## XP_017287034.1 (fish-egg lectin-like) in Kryptolebias marmoratus

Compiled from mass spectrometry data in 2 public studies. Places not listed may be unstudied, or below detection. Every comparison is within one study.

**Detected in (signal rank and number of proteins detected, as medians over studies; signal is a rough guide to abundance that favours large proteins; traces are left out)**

  gonad — no. 77 of 370 (1 study)
  liver — no. 330 of 800 (1 study)
  forebrain — no. 680 of 1200 (1 study)
  brain — no. 560 of 810 (1 study)